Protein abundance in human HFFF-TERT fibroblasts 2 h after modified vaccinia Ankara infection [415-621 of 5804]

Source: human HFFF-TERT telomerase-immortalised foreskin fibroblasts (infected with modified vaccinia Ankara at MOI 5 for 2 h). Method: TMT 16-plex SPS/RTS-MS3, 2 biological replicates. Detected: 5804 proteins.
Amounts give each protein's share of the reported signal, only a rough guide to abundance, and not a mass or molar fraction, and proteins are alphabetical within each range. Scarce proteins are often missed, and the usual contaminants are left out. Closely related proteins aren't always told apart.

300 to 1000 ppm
  ABCF2 [Q9UG63]
  ACAM3000_MVA_187 [Q6J345] from Vaccinia virus
  ACAT1 [P24752]
  ACO2 [Q99798]
  ACSL3 [O95573]
  ACTR1A [P61163]
  ADAR [P55265]
  ADSS2 [P30520]
  AKR1B1 [P15121]
  ALCAM [Q13740]
  ALDH18A1 [P54886]
  ALDH1L2 [Q3SY69]
  ALDH7A1 [P49419]
  ANP32B [Q92688]
  ANXA4 [P09525]
  ANXA7 [P20073]
  AP3D1 [O14617]
  ASNS [P08243]
  ATL3 [Q6DD88]
  ATP2A2 [P16615]
  ATP5F1C [P36542]
  BASP1 [P80723]
  CACYBP [Q9HB71]
  CALU [O43852]
  CAPN1 [P07384]
  CAV1 [Q03135]
  CBR1 [P16152]
  CD44 [P16070]
  CDC37 [Q16543]
  CHD4 [Q14839]
  COL1A1 [P02452]
  COL1A2 [P08123]
  COPS2 [P61201]
  COTL1 [Q14019]
  CRTAP [O75718]
  CRYBG1 [Q9Y4K1]
  CS [O75390]
  DARS1 [P14868]
  DCTN1 [Q14203]
  DDX21 [Q9NR30]
  DDX46 [Q7L014]
  DEK [P35659]
  DHX15 [O43143]
  DNAJC13 [O75165]
  EFHD2 [Q96C19]
  EHD4 [Q9H223]
  EIF2A [Q9BY44]
  EIF2S1 [P05198]
  EIF2S2 [P20042]
  EIF3C [Q99613]
  EIF3E [P60228]
  EIF3F [O00303]
  EIF3I [Q13347]
  EIF3M [Q7L2H7]
  EIF4A3 [P38919]
  EIF5A [P63241]
  EPB41L2 [O43491]
  ERO1A [Q96HE7]
  ERP29 [P30040]
  ESYT1 [Q9BSJ8]
  FAM114A1 [Q8IWE2]
  FKBP10 [Q96AY3]
  GFPT1 [Q06210]
  GLO1 [Q04760]
  GLS [O94925]
  GMPS [P49915]
  GOLGA4 [Q13439]
  GPD2 [P43304]
  H2AX [P16104]
  HDGF [P51858]
  HERC4 [Q5GLZ8]
  HNRNPD [Q14103]
  HNRNPH1 [P31943]
  HP1BP3 [Q5SSJ5]
  HSD17B4 [P51659]
  HSPA2 [P54652]
  HUWE1 [Q7Z6Z7]
  IGF2BP2 [Q9Y6M1]
  IGF2R [P11717]
  IKBIP [Q70UQ0]
  IPO7 [O95373]
  ITGAV [P06756]
  KARS1 [Q15046]
  KLC1 [Q07866]
  LAP3 [P28838]
  LASP1 [Q14847]
  LETM1 [O95202]
  MAPRE1 [Q15691]
  MATR3 [P43243]
  MCM2 [P49736]
  MCM4 [P33991]
  MCM7 [P33993]
  MVA053 [O57189] from Vaccinia virus
  MVA159 [O57247] from Vaccinia virus
  MYL12B [O14950]
  MYL6 [P60660]
  NAMPT [P43490]
  NAP1L1 [P55209]
  NARS1 [O43776]
  NCAPD2 [Q15021]
  NIBAN1 [Q9BZQ8]
  NIBAN2 [Q96TA1]
  NNT [Q13423]
  NOMO2 [Q5JPE7]
  NSUN2 [Q08J23]
  NUCB2 [P80303]
  NUDT5 [Q9UKK9]
  NUP93 [Q8N1F7]
  OAT [P04181]
  OPG071 [O57191] from Vaccinia virus
  OPG187 [O57252] from Vaccinia virus
  PAICS [P22234]
  PARVA [Q9NVD7]
  PCBP1 [Q15365]
  PCBP2 [Q15366]
  PDLIM1 [O00151]
  PFKL [P17858]
  PGM3 [O95394]
  PHB2 [Q99623]
  PHGDH [O43175]
  PLOD1 [Q02809]
  PLOD2 [O00469]
  POTEI [P0CG38]
  PPA1 [Q15181]
  PRDX3 [P30048]
  PRDX4 [Q13162]
  PRKCSH [P14314]
  PRPH [P41219]
  PSAP [P07602]
  PSAT1 [Q9Y617]
  PSMA3 [P25788]
  PSMA7 [O14818]
  PSMC4 [P43686]
  PSMD12 [O00232]
  PSMD3 [O43242]
  PSME3 [P61289]
  PYGB [P11216]
  QARS1 [P47897]
  RAB5C [P51148]
  RAB8B [Q92930]
  RAD23B [P54727]
  RALY [Q9UKM9]
  RBMX [P38159]
  RHOA [P61586]
  RNH1 [P13489]
  RPL12 [P30050]
  RPL13 [P26373]
  RPL13A [P40429]
  RPL18 [Q07020]
  RPL18A [Q02543]
  RPL28 [P46779]
  RPL31 [P62899]
  RPL34 [P49207]
  RPL35A [P18077]
  RPL8 [P62917]
  RPLP2 [P05387]
  RPS13 [P62277]
  RPS17 [P08708]
  RPS18 [P62269]
  RPS23 [P62266]
  RPS25 [P62851]
  RPS6 [P62753]
  RPS7 [P62081]
  RSL1D1 [O76021]
  RTRAF [Q9Y224]
  RUVBL2 [Q9Y230]
  S100A6 [P06703]
  SAE1 [Q9UBE0]
  SARS1 [P49591]
  SCP2 [P22307]
  SEC23A [Q15436]
  SEC24D [O94855]
  SEPTIN7 [Q16181]
  SEPTIN8 [Q92599]
  SERBP1 [Q8NC51]
  SERPINB6 [P35237]
  SHMT2 [P34897]
  SMC3 [Q9UQE7]
  SNX6 [Q9UNH7]
  SRP54 [P61011]
  ST13 [P50502]
  STAT1 [P42224]
  STMN1 [P16949]
  STRAP [Q9Y3F4]
  SUCLA2 [Q9P2R7]
  SUCLG2 [Q96I99]
  SWAP70 [Q9UH65]
  TAF15 [Q92804]
  TOMM70 [O94826]
  TPP2 [P29144]
  TUBB [P07437]
  TXLNA [P40222]
  TXNDC5 [Q8NBS9]
  TXNRD1 [Q16881]
  UAP1 [Q16222]
  UBA6 [A0AVT1]
  UBC [P0CG48]
  USO1 [O60763]
  USP14 [P54578]
  USP5 [P45974]
  USP7 [Q93009]
  USP9X [Q93008]
  VARS1 [P26640]
  VAT1 [Q99536]
  VPS35 [Q96QK1]
  YWHAQ [P27348]
  ZYX [Q15942]